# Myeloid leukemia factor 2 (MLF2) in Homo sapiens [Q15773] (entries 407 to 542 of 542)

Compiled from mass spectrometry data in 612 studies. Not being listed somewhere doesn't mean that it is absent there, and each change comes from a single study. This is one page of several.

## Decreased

- SARS-CoV-2 infection (24 h) vs mock, in human Calu-3 cells: 1.5x (n=3)
- GC7 vs untreated, in human DU145 prostate cancer cells: 2.1x (n=3)
- embryoid body differentiation vs undifferentiated stem cells, in embryoid bodies differentiated from human HS980 embryonic stem cells vs human HS980 embryonic stem cells: 1.3x (n=3)
- cerebral amyloid angiopathy vs non-demented controls (Braak 0-3), in frontal cortex tissue homogenates from human donors: 1.7x (n=5)
- YRDC knockdown vs control knockdown, both in high threonine medium, in human GSC456 glioblastoma stem cells: 1.5x (n=4)
- auxin-induced UPF1 depletion (24 h) vs DMSO, in human HCT116 cells with auxin-inducible degron-tagged UPF1: 1.6x (n=4)
- MRPS27 knockout vs wild type, in human HEK293 cells: quantified only in wild-type (n=4)
- MG132 vs untreated, in wild type, in cytosolic fraction of human HEK293 cells: 1.6x (n=3)
- MG132 vs untreated, in Tim8b knockout, in cytosolic fraction of human HEK293 cells: 1.6x (n=3)
- BI03058451 (1 µM, 24 h) vs DMSO, in human HEK293 cells: 4.3x (n=3)
- cycloheximide (100 µg/ml, 24 h) vs DMSO, in human HEK293 cells: 3.9x (n=3)
- CC-885 (1 µM, 24 h) vs DMSO, in human HEK293 cells: 3.5x (n=3)
- doxycycline-induced SPG7 E409Q vs uninduced (DMSO), in human HEK cells with inducible His-tagged SPG7: 1.6x (n=5)
- TSPAN2 overexpression vs CD63 overexpression, in extracellular vesicles from human HEK-293T cells: 3.1x (n=3)
- 14 days on 2D polystyrene vs day 0, in CD34-positive hematopoietic stem cells from mobilized peripheral blood of healthy donors, expanded in vitro: 2.1x (n=4)
- 14 days on 3D PDMS scaffolds vs day 0, in CD34-positive hematopoietic stem cells from mobilized peripheral blood of healthy donors, expanded in vitro: 2x (n=4)
- diclofenac vs DMSO vehicle, in human HepG2 hepatoma cells: 1.5x (n=3)
- vaccinia virus 12 h vs 18 h mock, in human HFFF-TERT fibroblasts: 1.8x (n=3)
- vaccinia virus 18 h vs 18 h mock, in human HFFF-TERT fibroblasts: 2.1x (n=3)
- narciclasine (24 h) vs DMSO, in human HMC3 microglial cells: 1.8x (n=3)
- Torin2 (24 h) vs DMSO, in human HMC3 microglial cells: 1.9x (n=3)
- Zika virus infection vs mock, in empty-vector control cells, in human Huh7.5 hepatoma cells transduced with lentivirus: quantified only in control mock (n=4)
- day 2 vs day 0 of neuronal differentiation, in H9 human embryonic stem cells differentiating into induced neurons by NGN2 induction: 1.5x (n=2)
- day 4 vs day 0 of neuronal differentiation, in H9 human embryonic stem cells differentiating into induced neurons by NGN2 induction: 1.4x (n=2)
- day 6 vs day 0 of neuronal differentiation, in H9 human embryonic stem cells differentiating into induced neurons by NGN2 induction: 1.6x (n=2)
- day 8 vs day 0 of neuronal differentiation, in H9 human embryonic stem cells differentiating into induced neurons by NGN2 induction: 1.6x (n=2); this study has 2 more such comparisons
- lesional vs non-lesional skin of psoriasis patients, in laser-microdissected inner epidermis (excluding stratum corneum) of human skin biopsies: 1.6x (n=8)
- lesional psoriasis skin vs healthy control skin, in laser-microdissected inner epidermis (excluding stratum corneum) of human skin biopsies: 1.6x (n=8)
- day 17 of differentiation vs day 0, in human induced pluripotent stem cells differentiated into keratinocytes in culture: 1.5x (n=5)
- day 28 of neuronal differentiation vs undifferentiated iPSCs, in human KOLF2.1J iPSCs differentiated into neurons in culture: 2.2x (n=5)
- day 21 of differentiation vs day 0 iPSCs, in human Ff-I01 iPSCs differentiated into hepatocyte-like cells in 2D culture: 1.8x (n=3)
- erdafitinib-resistant vs parental, in human JMSU1 bladder cancer cells: 1.8x (n=3)
- heat shock (0 h recovery) vs mock shock, in NP-40-soluble proteins of human K562 cells: 1.8x (n=3)
- heat shock (1 h recovery) vs mock shock, in NP-40-soluble proteins of human K562 cells: 1.8x (n=3)
- heat shock (2 h recovery) vs mock shock, in NP-40-soluble proteins of human K562 cells: 1.7x (n=3)
- compound T (48 h) vs DMSO, in human LNCaP cells: 2.4x (n=3)
- long-term estrogen-deprived (LTED) cells in their own estrogen-free medium vs parental cells in normal medium, in human MCF7 breast cancer cells: 1.7x (n=3)
- long-term estrogen deprivation vs parental regular medium, in human MCF7 breast cancer cells: 1.6x (n=3)
- TR-57 (150 nM, 48 h) vs DMSO vehicle, in human MDA-MB-231 triple-negative breast cancer cells: 2x (n=11)
- E14 (1 µM, 18 h) vs DMSO, in human MM.1S multiple myeloma cells: 2.6x (n=4)
- IFN-γ (24 h) vs no IFN-γ, both with negative control siRNA, in human NCI-H1944 lung adenocarcinoma cells: 1.3x (n=3)
- IFN-γ (48 h) vs no IFN-γ, both with negative control siRNA, in human NCI-H1944 lung adenocarcinoma cells: 1.5x (n=3)
- IFN-γ (24 h) vs no IFN-γ, both with PTP4A1 siRNA, in human NCI-H1944 lung adenocarcinoma cells: 1.4x (n=3)
- wheldone (1 µM, 24 h) vs DMSO, in human OV81.2 ovarian cancer cells: 1.6x (n=3)
- PRLX-93936 (500 nM, 6 h) vs DMSO, in human PANC-1 pancreatic cancer cells: 1.8x (n=2)
- PRLX-93936 (500 nM, 10 h) vs DMSO, in human PANC-1 pancreatic cancer cells: 2.1x (n=3)
- RMC-7977 (168 h) vs DMSO, in human PANC-1 pancreatic cancer cells: 1.7x (n=3)
- compound T (48 h) vs DMSO, in human PC3 cells: 1.6x (n=3)
- diclofenac (6 h) vs untreated, in primary human hepatocytes in culture: 2.7x (n=3)
- interleukin-6 plus diclofenac vs interleukin-6 alone (6 h), in primary human hepatocytes in culture: 3.6x (n=3)
- miR-143 mimic vs scrambled control miRNA, in primary human retinal endothelial cells: 1.6x (n=4)
- 10 µM TBBPA vs DMSO (8 days), in in vitro differentiated human SGBS adipocytes: 2.7x (n=4)
- 10 µM TCBPA vs DMSO (8 days), in in vitro differentiated human SGBS adipocytes: 1.7x (n=4)
- cysteine-free medium vs complete medium (24 h), in human SKBR3 cells: 1.7x (n=4)
- MZ1-resistant vs parental, in human SUM159 breast cancer cells: 1.9x (n=4)
- SW620 vs SW480 cells, in human SW620 colorectal adenocarcinoma cells vs human SW480 colorectal adenocarcinoma cells: 1.7x (n=3)
- semantic dementia vs non-demented controls, in laser-microdissected grey matter of temporal cortex from human post-mortem brain: 1.8x (n=22)
- 39 °C vs 37 °C in non-silencing control cells, in human U-2 OS osteosarcoma cells: quantified only in control 37 °C (n=4)
- aging vs control, in human WI-38 fibroblast cells: 1.8x

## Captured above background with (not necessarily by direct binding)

- FLAG-SPSB1 pull-down vs empty vector pull-down, in anti-FLAG pull-downs from human 293FT cells: quantified only in SPSB1 bait (n=4)
- HA-SARS-CoV-2 ORF3 pull-down vs control pull-down, in anti-HA pull-downs from human A549 cells expressing HA-tagged viral proteins: 4.7x (n=4)
- 3xFLAG-AMBRA1 pull-down vs 3xFLAG alone, in anti-FLAG pull-downs from human BT-12 atypical teratoid rhabdoid tumor cells: 3.3x (n=5)
- 3xFLAG-AMBRA1 pull-down vs 3xFLAG alone, both with pevonedistat, in anti-FLAG pull-downs from human BT-12 atypical teratoid rhabdoid tumor cells: 7.1x (n=5)
- 3xFLAG-AMBRA1 pull-down vs 3xFLAG alone, both with pevonedistat, in anti-FLAG pull-downs from human BT-16 atypical teratoid rhabdoid tumor cells: 5.1x (n=5)
- 3xFLAG-AMBRA1 pull-down vs 3xFLAG alone, both with pevonedistat, in anti-FLAG pull-downs from human CHLA-06 atypical teratoid rhabdoid tumor cells: 2.7x (n=5)
- 3xFLAG-AMBRA1 pull-down vs 3xFLAG alone, both with pevonedistat, in anti-FLAG pull-downs from human CHLA-266 atypical teratoid rhabdoid tumor cells: 4.6x (n=5)
- full-length MKLP2-GFP pull-down vs GFP alone, in GFP pull-downs from human cells: quantified only in MKLP2 full-length (n=3)
- NDUFA9 pull-down vs mitochondrial-targeted control, empty vector, DMSO, in streptavidin pull-downs of mitochondrial fractions from human cultured cells expressing TurboID (BF) fusions: 2.4x (n=3)
- BirA*-GR pull-down vs BirA* alone, both with dexamethasone, in BioID streptavidin pull-downs of BirA*-GR from human Flp-In T-REx 293 cells vs streptavidin pull-downs of BirA* control from human Flp-In T-REx 293 cells: 150x (n=2)
- PIH1D1 BioID vs EGFP BioID, starvation, in streptavidin pull-downs of BioID-labelled proteins from human Flp-In T-REx 293 cells: quantified only in PIH1D1 starved (n=3)
- HDAC1-FLAG pull-down vs control pull-down, in anti-FLAG pull-downs from human HAP1 cells: quantified only in HDAC1-FLAG (n=3)
- wild-type iRhom2-3xHA pull-down vs GFP control, in anti-HA immunoprecipitates from human HEK293 cells stably expressing GFP or HA-tagged mouse iRhom2: quantified only in wild-type iRhom2 (n=3)
- BirA*-FLAG-HDLBP induced (doxycycline) vs uninduced, both with biotin, in streptavidin pull-downs of biotinylated proteins from human HEK293 Flp-In T-REx cells carrying BirA*-FLAG-HDLBP: quantified only in HDLBP BioID (n=2)
- BirA*Flag-tLT330 pull-down vs BirA*Flag alone, in streptavidin pull-downs from human HEK293 cells: 120x (n=3)
- SLC12A6 pull-down vs GFP-SH control pull-down, in Strep-Tactin pull-downs from human HEK293 cells with doxycycline-induced tagged protein expression: 5.3x (n=2)
- MAGOH-Δ37 pull-down vs anti-FLAG control, in anti-FLAG pull-downs from human HEK-293 cells: quantified only in MAGOH-Δ37 (n=3)
- CPOX-HA pull-down vs mock, in anti-HA pull-downs from human HEK293 cells: quantified only in CPOX-HA (n=4)
- anti-CCT3 IP vs mock IgG IP, nuclear fraction, in pull-downs from the nuclear fraction of DSP-crosslinked human HEK293-F cells: quantified only in nucleus CCT3 (n=4)
- TwinStrep-AMPK alpha1 pull-down vs vector control pull-down, in Strep affinity pull-downs from human HEK293T cells: 8.3x (n=3)
- mature ISG15 bait vs eDHFR bait, both with interferon-α for 24 h, in anti-FLAG Virotrap particle pull-downs from human HEK293T cells: 3.5x (n=4)
- non-conjugatable ISG15 bait vs eDHFR bait, both with interferon-α for 24 h, in anti-FLAG Virotrap particle pull-downs from human HEK293T cells: 3x (n=4)
- ISG15 precursor bait vs eDHFR bait, both with interferon-α for 24 h, in anti-FLAG Virotrap particle pull-downs from human HEK293T cells: 2.6x (n=4)
- GFP-TRIB3 pull-down vs GFP alone, in anti-GFP pull-downs from human HEK293T cells transiently expressing GFP-fusion proteins: 31x (n=3)
- GFP-TRIB3 N-terminal deletion pull-down vs GFP alone, in anti-GFP pull-downs from human HEK293T cells transiently expressing GFP-fusion proteins: 38x (n=3)
- GFP-TRIB3 C-terminal deletion pull-down vs GFP alone, in anti-GFP pull-downs from human HEK293T cells transiently expressing GFP-fusion proteins: 40x (n=3)
- GFP-TRIB2 pull-down vs GFP alone, in anti-GFP pull-downs from human HEK293T cells transiently expressing GFP-fusion proteins: quantified only in TRIB2 (n=3)
- APEX2-HspB2 with equimolar HspB3 vs APEX2-NLS control, in streptavidin pull-downs of biotinylated proteins from human HEK293T cells: 8.3x (n=2)
- PXN N-terminal proteoform pull-down vs eDHFR control, in Virotrap particle anti-FLAG pull-downs from human HEK293T cells: 4.7x (n=3)
- HA-NS1 (F103/M106, G184) pull-down vs untransfected control, in anti-HA pull-downs from human HEK293T cells: quantified only in NS1 FM/G (n=4)
- full-length HA-NS1 (PR8, S103/I106, G184) pull-down vs untransfected control, in anti-HA pull-downs from human HEK293T cells: quantified only in NS1 R/SI/G (n=4)
- Af1521 beads vs empty beads, with wild-type PARP14 expressed, in Af1521 macrodomain pull-downs from human HEK293T cells expressing YFP-PARP14 vs empty control-bead pull-downs from human HEK293T cells expressing YFP-PARP14: quantified only in WT Af1521 (n=5, technical repeats)
- Flag-p62 pull-down vs empty vector pull-down, in anti-Flag pull-downs from human HEK293T cells: quantified only in Flag-p62 (n=3)
- HBc-HA pull-down vs empty vector control pull-down, in anti-HA pull-downs from human HepG2-NTCP cells transfected with empty vector or HA-tagged hepatitis B virus core protein: quantified only in HBc-HA (n=3)
- POU5F1B-HA pull-down vs GFP control, in anti-HA pull-downs from human HT29 colorectal cancer cells with doxycycline-induced transgene: quantified only in HT29 POU5F1B (n=3)
- TRIM24 pull-down vs IgG, in RIME pull-downs from human MCF-7 cells: quantified only in MCF-7 TRIM24 (n=4)
- SPRTN E112A pull-down vs control pull-down, both with etoposide, in anti-FLAG pull-downs from human MDA-MB-231 cells: quantified only in SPRTN E112A etoposide (n=3)
- TurboID-TRIM52 pull-down vs TurboID-EGFP pull-down, both with epoxomicin, in streptavidin pull-downs of biotinylated proteins from human RKO cells expressing TurboID-TRIM52 vs streptavidin pull-downs of biotinylated proteins from human RKO cells expressing TurboID-EGFP: 2.9x (n=3)
- YFP-PML pull-down vs wild-type control pull-down, both untreated, in anti-GFP nanobody pull-downs from nuclear extracts of human U2OS cells: 2.1x (n=4)
- MX2-TurboID fusion vs TurboID released from MX2 (T2A control), no interferon, in streptavidin pull-downs of biotinylated proteins from human U87-MG cells expressing doxycycline-induced MX2 constructs with TurboID: 2.9x (n=4)

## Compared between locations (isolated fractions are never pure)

- FOXJ1-positive vs FOXJ1-negative epithelium, in laser-microdissected epithelial cells from human fallopian tube lesions and high-grade serous carcinoma: 2.1x higher (n=25)
- nuclear vs cytoplasmic fraction, mock-infected, in Homo sapiens foreskin fibroblasts: 7.3x higher (n=3)
- nuclear fraction vs cytoplasmic fraction, in Homo sapiens HEK293F cells: 5.3x higher (n=4)
- microsomes vs cell lysate, in human HEK293T cells expressing cleavable epitope-tagged REEP5: 1.4x higher (n=3)
- HepG2 cells vs PH5CH hepatocytes, in Homo sapiens: 2.1x lower (n=3)
- KURAMOCHI vs CAOV3 cells, in Homo sapiens: 2.4x lower (n=6)
- liver sinusoidal endothelial cells vs hepatocytes, in Homo sapiens: 5.5x lower (n=3)
- nucleus vs cytosol, in human neural stem cells: 1.5x lower (n=4)
- hSYN1::dTomato+ neurons vs SOX2::EGFP+ progenitors at day 60, in Homo sapiens: 1.3x higher (n=3)
- PC3 vs 22RV1 cells, both vehicle controls in full medium, in Homo sapiens: 6.2x lower (n=2)
- RKO cells vs iPSCs, in Homo sapiens: 1.3x higher (n=3)

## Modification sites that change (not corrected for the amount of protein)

- S144 phosphorylation (Q15773): 10% serum (10 min) vs untreated, in human DLD-1 cells: 4.4x higher (n=4)
- S216 phosphorylation (Q15773): MRTX1257 (24 h) vs DMSO, in human NCI-H358 lung cancer cells: 1.5x lower (n=4)
- S216 phosphorylation (Q15773): vvDD-IL2 vaccinia virus infection vs mock, in human PANC-1 pancreatic carcinoma cells: 2.1x higher (n=4)
- S216 phosphorylation (Q15773): USP7 inhibitor (2 h) vs untreated, in human retinal pigment epithelial cells: 1.8x higher (n=3)
- S216 phosphorylation (Q15773): USP7 inhibitor (4 h) vs untreated, in human retinal pigment epithelial cells: 2.2x higher (n=2)
- S216 phosphorylation (Q15773): okadaic acid vs untreated, in human retinal pigment epithelial cells: 1.6x higher (n=3)
- S216 phosphorylation (Q15773): DYRK1A(WT)-SFB overexpression vs parental, in human RPE-1 retinal pigment epithelial cells: 1.8x lower (n=4)
- S216 phosphorylation (Q15773): kinase-dead DYRK1A(K188R)-SFB vs wild-type DYRK1A-SFB overexpression, in human RPE-1 retinal pigment epithelial cells: 1.6x higher (n=4)
- S217 phosphorylation (Q15773): MRTX1257 (24 h) vs DMSO, in human MIA PaCa-2 pancreatic cancer cells: 1.4x lower (n=4)
- S238 phosphorylation (Q15773): hypoxia and glucose deprivation vs normoxia and glucose-replete, in human 5637 bladder cancer cells: 2.6x lower (n=3)
- S238 phosphorylation (Q15773): SARS-CoV-2 infection (24 h) vs mock, in human A549-ACE2 cells: 1.8x lower (n=3)
- S238 phosphorylation (Q15773): 30 min anti-IgM stimulation vs unstimulated, both with DMSO solvent, in human BL-2 Burkitt lymphoma cells: 1.6x lower (n=2)
- S238 phosphorylation (Q15773): Salmonella infection (30 min) vs uninfected, in human HCT116 cells: 1.7x lower (n=3)
- S238 phosphorylation (Q15773): monkeypox virus infection (24 h) vs mock, in human foreskin fibroblast HFF-1 cells: 3x lower (n=5)
- S238 phosphorylation (Q15773): lapatinib (24 h) vs DMSO, in human OE19 oesophageal adenocarcinoma cells: 2.1x lower (n=3)
- S238 phosphorylation (Q15773): cisplatin for 24 h vs untreated, V5-CT45 cells, in human OVCAR5 ovarian cancer cells: 1.9x lower (n=4)
- S238 phosphorylation (Q15773): USP7 inhibitor (2 h) vs untreated, in human retinal pigment epithelial cells: 1.6x higher (n=3)
- S238 phosphorylation (Q15773): USP7 inhibitor (4 h) vs untreated, in human retinal pigment epithelial cells: 1.8x higher (n=2)
- S238 phosphorylation (Q15773): DYRK1B-SFB overexpression (doxycycline, 36 h) vs DYRK1B control line, in human RPE1 epithelial cells: 1.5x lower (n=2)
- S238 phosphorylation (Q15773): DYRK1A(WT)-SFB overexpression vs parental, in human RPE-1 retinal pigment epithelial cells: 1.8x lower (n=4)
- S238 phosphorylation (Q15773): kinase-dead DYRK1A(K188R)-SFB vs wild-type DYRK1A-SFB overexpression, in human RPE-1 retinal pigment epithelial cells: 1.7x higher (n=4)
- S238 phosphorylation (Q15773): LB-100 (4 µM, 12 h) vs untreated, in human SW-480 colorectal adenocarcinoma cells: 1.5x lower (n=4)
- S238 phosphorylation (Q15773): MRTX1257 (72 h) vs DMSO, in human SW837 colorectal cancer cells: 1.6x lower (n=4)
- S238 phosphorylation (Q15773): roscovitine (10 µM, 48 h) vs DMSO, in human U2OS cells: 1.4x lower (n=3)
- S238 phosphorylation (Q15773): ionizing irradiation vs untreated, RNA-Bee lysis, in human U2OS osteosarcoma cells: 1.7x lower (n=3)
- S240 phosphorylation (Q15773): DYRK1B-SFB overexpression (doxycycline, 36 h) vs DYRK1B control line, in human RPE1 epithelial cells: 1.4x lower (n=2)